== C-terminal binding protein 1 (CTBP1) in Felis catus ==

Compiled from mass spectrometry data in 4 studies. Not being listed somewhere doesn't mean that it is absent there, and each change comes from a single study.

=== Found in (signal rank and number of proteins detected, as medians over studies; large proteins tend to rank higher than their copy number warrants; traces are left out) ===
- connective tissue; #420 of 1800 (1 study)
- brain; #750 of 1300 (1 study)
- skeletal muscle; #980 of 2100 (1 study)
- oocytes; #1700 of 3200 (1 study)
- renal cortex; #1600 of 2600 (1 study)